# Protein composition of mouse skeletal muscle measured by TMT mass spectrometry (rows 1–434 of 3479)

Skeletal muscle from mice was digested, labelled with isobaric tandem mass tags, fractionated at high pH and analysed by LC-MS/MS. The data come from a study comparing mitochondrial protein composition across tissues and brain regions. Muscle is included as a contractile, energy-demanding reference tissue.

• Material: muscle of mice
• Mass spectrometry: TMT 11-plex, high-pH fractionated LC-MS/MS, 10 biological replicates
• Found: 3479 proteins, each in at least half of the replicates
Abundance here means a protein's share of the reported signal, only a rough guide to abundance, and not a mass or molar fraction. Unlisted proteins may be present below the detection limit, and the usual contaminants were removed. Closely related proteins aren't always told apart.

• Ttn [12%]
• Myh4 [10%]
• Neb [3.3%]
• Acta1 [2.4%]
• Ckm [2.3%]
• Myl1 [1.8%]
• Mylpf [1.6%]
• Eno3 [1.5%]
• Tpm1 [1.4%]
• Pvalb [1.1%]
• Atp2a1 [1.1%]
• Mybpc2 [1%]
• Gm3839 [0.97%]
• Aldoa [0.95%]
• Myom2 [0.89%]
• Actn3 [0.87%]
• Tnnc2 [0.83%]
• Pygm [0.83%]
• Plec [0.77%]
• Myh1 [0.7%]
• Myom1 [0.64%]
• Tnnt3 [0.62%]
• Pkm [0.57%]
• Tnni2 [0.52%]
• Obscn [0.47%]
• Pgk1 [0.44%]
• Mybpc1 [0.43%]
• Pgam2 [0.43%]
• Tpm2 [0.42%]
• Tpi1 [0.41%]
• Aco2 [0.4%]
• Atp5f1a [0.39%]
• Myh2 [0.33%]
• Ldha [0.32%]
• Ahnak [0.31%]
• Flnc [0.31%]
• Ryr1 [0.3%]
• Hspa8 [0.29%]
• Actn2 [0.29%]
• Ak1 [0.28%]
• Slc25a4 [0.28%]
• Pfkm [0.28%]
• Mdh2 [0.26%]
• Casq1 [0.26%]
• Atp5f1b [0.25%]
• Gpd1 [0.24%]
• Pgm2 [0.23%]
• Myh7 [0.23%]
• Agl [0.23%]
• Srl [0.23%]
• Ldb3 [0.22%]
• Myoz1 [0.22%]
• Gm20425 [0.22%]
• Des [0.22%]
• Col6a3 [0.21%]
• Ca3 [0.21%]
• Eef1a2 [0.21%]
• EG433182 [0.2%]
• Vdac1 [0.2%]
• Gpi [0.19%]
• Naca [0.18%]
• Myh7b [0.18%]
• Hba-a1 [0.18%]
• Dmd [0.17%]
• Eef2 [0.17%]
• Ampd1 [0.17%]
• Anxa6 [0.16%]
• Hadha [0.16%]
• Vim [0.15%]
• Col1a1 [0.15%]
• Dcn [0.15%]
• Ckmt2 [0.15%]
• Vcp [0.14%]
• Sdha [0.14%]
• Hspa9 [0.13%]
• Vcl [0.13%]
• Myot [0.13%]
• Ogdh [0.13%]
• Hsp90ab1 [0.13%]
• Sptan1 [0.13%]
• Hadhb [0.13%]
• Hspg2 [0.12%]
• Acaa2 [0.12%]
• Hspd1 [0.12%]
• Lmna [0.12%]
• Cycs [0.12%]
• Gpd2 [0.12%]
• Col1a2 [0.11%]
• Klhl41 [0.11%]
• Lama2 [0.11%]
• Uqcrc2 [0.11%]
• Fhl1 [0.11%]
• P4hb [0.11%]
• Mb [0.11%]
• Ugp2 [0.11%]
• Got1 [0.11%]
• Pdha1 [0.11%]
• Trim72 [0.11%]
• Acsl1 [0.11%]
• Dync1h1 [0.11%]
• Acadvl [0.11%]
• Sucla2 [0.11%]
• Idh3a [0.11%]
• Adssl1 [0.11%]
• Ndufs1 [0.1%]
• Ywhae [0.1%]
• Mybph [0.1%]
• Cfl2 [0.099%]
• Plin4 [0.099%]
• Atp5c1 [0.098%]
• Smyd1 [0.097%]
• Bin1 [0.095%]
• Myh9 [0.095%]
• Pdhb [0.094%]
• Immt [0.094%]
• Got2 [0.093%]
• Tubb4b [0.092%]
• Cmya5 [0.092%]
• Park7 [0.091%]
• Myl3 [0.09%]
• Serpina1d [0.089%]
• Idh2 [0.089%]
• Akr1b3 [0.089%]
• Tuba4a [0.089%]
• H2bc26 [0.088%]
• Atp5po [0.088%]
• Fabp4 [0.088%]
• Clip1 [0.088%]
• Mdh1 [0.087%]
• Speg [0.086%]
• Atp1a2 [0.086%]
• Sptbn1 [0.086%]
• Synm [0.085%]
• Gm20390 [0.085%]
• Rdx [0.085%]
• Cs [0.085%]
• Fh [0.085%]
• Synpo2 [0.084%]
• Lum [0.084%]
• Dld [0.083%]
• Nrap [0.082%]
• Lmnb1 [0.082%]
• Trdn [0.081%]
• Hspa5 [0.08%]
• Tufm [0.079%]
• Map4 [0.079%]
• Eprs [0.079%]
• Phka1 [0.077%]
• Fabp3 [0.077%]
• Cavin1 [0.077%]
• Dlat [0.077%]
• Hadh [0.076%]
• Nid1 [0.075%]
• Etfa [0.074%]
• H2ax [0.074%]
• Ncl [0.074%]
• Tnxb [0.072%]
• Uqcrb [0.072%]
• Uqcrc1 [0.072%]
• Lgals1 [0.071%]
• Fbn1 [0.071%]
• Lamc1 [0.07%]
• Acadl [0.07%]
• Slc25a12 [0.07%]
• Tln1 [0.07%]
• Flna [0.069%]
• Prdx1 [0.069%]
• Idh3g [0.068%]
• Dlst [0.068%]
• H4c1 [0.068%]
• Calm1 [0.068%]
• Pdlim7 [0.067%]
• Stip1 [0.067%]
• Mylk2 [0.067%]
• Sdhb [0.067%]
• Oxct1 [0.067%]
• Ndufv1 [0.067%]
• Rps27a [0.066%]
• Pdlim3 [0.065%]
• Cacna2d1 [0.065%]
• Sptb [0.065%]
• Etfb [0.064%]
• Actb [0.063%]
• Ppia [0.063%]
• Hist1h1c [0.063%]
• Myh11 [0.063%]
• Gm15294 [0.063%]
• C3 [0.061%]
• Serpinb6a [0.061%]
• Hspa4 [0.061%]
• Cox5a [0.06%]
• Anxa5 [0.06%]
• Calr [0.06%]
• Phb2 [0.059%]
• Serpina3k [0.059%]
• Synpo2l [0.059%]
• Ywhag [0.058%]
• Gsn [0.058%]
• Ppib [0.058%]
• Fasn [0.058%]
• Phkb [0.057%]
• Acads [0.057%]
• Apoa1 [0.057%]
• Ddb1 [0.057%]
• Crat [0.057%]
• Idh3b [0.057%]
• Nefm [0.057%]
• Capn1 [0.056%]
• mKIAA0034 [0.056%]
• Suclg1 [0.056%]
• Aldh2 [0.056%]
• Jph1 [0.056%]
• Col6a1 [0.055%]
• Ppp1r3a [0.055%]
• Cox6b1 [0.055%]
• Eef1a1 [0.055%]
• Vdac2 [0.055%]
• Cpt1b [0.055%]
• Anxa2 [0.055%]
• Stac3 [0.054%]
• Lamb1 [0.054%]
• Vdac3 [0.054%]
• Mug1 [0.053%]
• Ndufs8 [0.053%]
• Myom3 [0.053%]
• Prx [0.052%]
• Slc25a3 [0.052%]
• Sod2 [0.052%]
• Uba1 [0.052%]
• Ehd2 [0.052%]
• Wdr1 [0.052%]
• Hnrnpa2b1 [0.052%]
• Tpt1 [0.051%]
• Atp5pf [0.051%]
• Gdi2 [0.051%]
• Rpl6 [0.051%]
• Gatd3 [0.051%]
• Atp5pd [0.051%]
• Tmod4 [0.05%]
• Atp5f1 [0.05%]
• Atp5f1e [0.05%]
• Yars [0.05%]
• Pdia3 [0.05%]
• Pdlim5 [0.05%]
• Eif4g1 [0.05%]
• Ola1 [0.05%]
• Hpx [0.05%]
• Ndufv2 [0.05%]
• Acadm [0.049%]
• Tppp3 [0.049%]
• Hk2 [0.049%]
• Capzb [0.049%]
• Lamb2 [0.049%]
• Cacnb1 [0.049%]
• Hist2h3c1 [0.049%]
• Gm11273 [0.048%]
• Gys1 [0.048%]
• Actc1 [0.048%]
• Lrpprc [0.048%]
• Me1 [0.048%]
• Hsp90b1 [0.048%]
• Nipsnap2 [0.048%]
• Ndufa10 [0.047%]
• Aldh6a1 [0.047%]
• Dysf [0.047%]
• Mthfd1 [0.047%]
• Atp5d [0.046%]
• Pabpc4 [0.046%]
• Gstm1 [0.046%]
• Eef1g [0.046%]
• Prdx6 [0.046%]
• Ndufs2 [0.046%]
• Tln2 [0.046%]
• Bgn [0.046%]
• Capza2 [0.046%]
• Msn [0.045%]
• Acat1 [0.045%]
• Nefl [0.045%]
• Ndufa4 [0.045%]
• Padi2 [0.045%]
• Pzp [0.045%]
• Unc45b [0.044%]
• Ndufs4 [0.044%]
• Prdx3 [0.044%]
• Hnrnpu [0.044%]
• Idh1 [0.043%]
• Ndrg2 [0.043%]
• Myl2 [0.043%]
• Eif4a2 [0.043%]
• Rack1 [0.042%]
• Ddx3y [0.042%]
• Eif5a [0.042%]
• Cavin2 [0.042%]
• Psmc3 [0.042%]
• Rps3 [0.042%]
• Sh3bgr [0.042%]
• Col14a1 [0.041%]
• Coq8a [0.041%]
• Apobec2 [0.041%]
• Pcx [0.041%]
• Camk2b [0.041%]
• Kng1 [0.04%]
• Sar1b [0.04%]
• Dars [0.04%]
• Ahcy [0.04%]
• Eef1d [0.039%]
• Ppp1r12b [0.039%]
• Ndufa8 [0.039%]
• Ppp2r1a [0.039%]
• Ivd [0.039%]
• Etfdh [0.039%]
• Ndufa2 [0.039%]
• Ldhb [0.039%]
• Anxa11 [0.039%]
• Eif3a [0.039%]
• Cryab [0.038%]
• Mypn [0.038%]
• Hspb1 [0.037%]
• Prdx5 [0.037%]
• Pitpna [0.037%]
• Decr1 [0.037%]
• Hmgb1 [0.037%]
• Mbp [0.037%]
• Echs1 [0.036%]
• Rnh1 [0.036%]
• Taldo1 [0.036%]
• Ckb [0.036%]
• Rps3a [0.036%]
• Ndufa7 [0.036%]
• Uqcrfs1 [0.036%]
• Psmc1 [0.036%]
• Adsl [0.036%]
• Tkt [0.036%]
• Tmod1 [0.035%]
• Pfn1 [0.035%]
• Snta1 [0.035%]
• Ndufb10 [0.035%]
• Rpl4 [0.035%]
• Phkg1 [0.035%]
• Bag3 [0.035%]
• Ogn [0.035%]
• Pbxip1 [0.035%]
• Casq2 [0.035%]
• Cct8 [0.034%]
• Ndufa9 [0.034%]
• Prkar2a [0.034%]
• Hist1h1b [0.034%]
• Cpt2 [0.034%]
• Cct5 [0.034%]
• Hnrnpm [0.034%]
• Psmd2 [0.034%]
• Actn4 [0.034%]
• Mpz [0.034%]
• Cfl1 [0.033%]
• Cct2 [0.033%]
• Prelp [0.033%]
• Cand2 [0.033%]
• Nexn [0.033%]
• Cct3 [0.033%]
• Npepps [0.033%]
• Rpl3l [0.033%]
• Slc25a11 [0.033%]
• Rps4x [0.033%]
• Rpn1 [0.033%]
• Ndufa6 [0.033%]
• Klhl40 [0.033%]
• Fga [0.032%]
• Cacna1s [0.032%]
• Ktn1 [0.032%]
• Aldh4a1 [0.032%]
• Pdhx [0.032%]
• Rps9 [0.032%]
• Ddx1 [0.032%]
• Pcca [0.032%]
• Psma1 [0.032%]
• Ank3 [0.032%]
• Hdgf [0.032%]
• Nefh [0.032%]
• Cct6a [0.032%]
• Prdx2 [0.032%]
• Ide [0.031%]
• Phpt1 [0.031%]
• Glul [0.031%]
• Clybl [0.031%]
• Serpina1a [0.031%]
• Psma6 [0.031%]
• Cct4 [0.031%]
• Gars1 [0.031%]
• Hspe1 [0.031%]
• Prep [0.031%]
• Coq9 [0.031%]
• Glud1 [0.031%]
• Dnm1l [0.031%]
• Hnrnpk [0.03%]
• Ces1d [0.03%]
• Cox4i1 [0.03%]
• Aifm1 [0.03%]
• H1-4 [0.03%]
• Opa1 [0.03%]
• Cavin4 [0.03%]
• Lmcd1 [0.03%]
• Eif4b [0.03%]
• Dpysl2 [0.03%]
• Col12a1 [0.029%]
• Cd36 [0.029%]
• Plg [0.029%]
• Ywhaz [0.029%]
• Abce1 [0.029%]
• Nsfl1c [0.029%]
• St13 [0.029%]
• Pafah1b1 [0.029%]
• Tgm2 [0.029%]
• Phb1 [0.029%]
• Cul5 [0.029%]
• Rps16 [0.029%]
• Tagln [0.029%]
• Camk2g [0.029%]
• Glo1 [0.029%]
• Aspn [0.028%]
• Rpl7 [0.028%]
• Gstp1 [0.028%]
• Ube2l3 [0.028%]
• Rplp0 [0.028%]
• Chchd3 [0.028%]
• Tpm3 [0.028%]
• Lmnb2 [0.028%]
• Ndufa5 [0.028%]
• Kif5b [0.028%]
• Ybx1 [0.028%]
• Atic [0.028%]
• Nt5c3a [0.028%]
• Psmd1 [0.028%]
• Cat [0.027%]
• Mlf1 [0.027%]

The giant sarcomeric proteins titin and nebulin rank near the top alongside myosin-4, the type IIb heavy chain. Fast-fibre markers such as parvalbumin, alpha-actinin-3, fast troponins C, T and I, beta-enolase and SERCA1 are prominent, pointing to a largely fast, glycolytic muscle.